**Bile acid composition of plasma from high-fat-fed mice lacking intestinal Fgf15 after sham surgery**

Bile acids were measured by targeted LC-MS/MS in blood plasma from male mice on a 60% high-fat diet in which Fgf15 was deleted from the intestinal epithelium with a tamoxifen-inducible villin-Cre. Fgf15 is released from ileal enterocytes after meals and signals to the liver to repress bile acid synthesis. These mice received a sham operation.

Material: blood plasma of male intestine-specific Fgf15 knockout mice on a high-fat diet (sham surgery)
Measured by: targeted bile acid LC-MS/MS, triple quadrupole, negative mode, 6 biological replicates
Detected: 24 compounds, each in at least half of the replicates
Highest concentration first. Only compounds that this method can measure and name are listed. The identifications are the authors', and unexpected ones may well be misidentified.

Tauro-alpha-muricholic acid; Taurocholic acid; Taurodeoxycholic acid; Deoxycholic acid; Chenodeoxycholic acid; Cholic acid; Glycolithocholic acid; Lithocholic acid; beta-Muricholic acid; Tauroursodeoxycholic acid.
alpha-Muricholic acid; Taurochenodeoxycholic acid; Glycocholic acid; Taurohyodeoxycholic acid; Hyocholic acid; omega-Muricholic acid; Ursodeoxycholic acid; Tauro-gamma-muricholic acid; Taurolithocholic acid; Hyodeoxycholic acid: detected in 5 of 6.
Glycodeoxycholic acid; Glycochenodeoxycholic acid; Glycoursodeoxycholic acid; Glycohyodeoxycholic acid.

Tauro-alpha-muricholic acid and taurocholic acid lead, and the bacterially derived secondary bile acid taurodeoxycholic acid ranks third. Glycine conjugates are minor, as is usual in mice.